== PF3D7_0620500 (Cleavage stimulation factor 50 kDa subunit) in Plasmodium falciparum ==

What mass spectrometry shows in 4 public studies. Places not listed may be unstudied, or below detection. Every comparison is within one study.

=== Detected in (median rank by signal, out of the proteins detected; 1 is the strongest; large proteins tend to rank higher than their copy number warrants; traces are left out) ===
  asexual blood stage (Plasmodium falciparum with Homo sapiens): no. 1100 of 5900 (1 study)
  cultured cells: no. 1100 of 3800 (2 studies, 1100 to 1200)
  gametocytes: no. 2100 of 4300 (1 study)
  cultured cells (Plasmodium falciparum with Homo sapiens): no. 1600 of 2500 (1 study)